== ptsP (phosphoenolpyruvate--protein phosphotransferase), Pseudomonas aeruginosa [G3XD36] ==

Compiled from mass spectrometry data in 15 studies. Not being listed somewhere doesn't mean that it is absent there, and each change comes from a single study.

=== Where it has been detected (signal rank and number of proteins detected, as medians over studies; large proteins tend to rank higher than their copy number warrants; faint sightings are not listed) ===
  cultured cells (Pseudomonas aeruginosa with Pseudomonas phage WCHPA-P1); rank 420 of 3400 (1 study)
  cultured cells; rank 710 of 2800 (13 studies, middle half 620 to 980)
  cultured cells (Pseudomonas aeruginosa with Pseudomonas phage phiKZ); rank 1200 of 3000 (2 studies, 900 to 1600)
  intracellular in epithelial cells (Pseudomonas aeruginosa with Homo sapiens); rank 2500 of 4200 (1 study)

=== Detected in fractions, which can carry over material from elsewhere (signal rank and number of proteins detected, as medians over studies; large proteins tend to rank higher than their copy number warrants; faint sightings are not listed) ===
  cultured cells, polyphosphate granule-enriched pellet; rank 170 of 720 (1 study)